Rhodotorula toruloides RHTO_06514 (Uncharacterized protein)

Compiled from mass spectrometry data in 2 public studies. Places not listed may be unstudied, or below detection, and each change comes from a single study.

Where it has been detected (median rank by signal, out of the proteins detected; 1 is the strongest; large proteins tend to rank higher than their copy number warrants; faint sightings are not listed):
- cultured cells [rank 120 of 2600 (2 studies, 82 to 160)]

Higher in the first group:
- Rhodotorula toruloides cells grown on xylose in batch bioreactors | 120 h stationary phase vs 48 h exponential phase | 2.7x (n=3)
- Rhodotorula toruloides cells grown on xylose in batch bioreactors | 168 h late stationary phase vs 48 h exponential phase | 2.9x (n=3)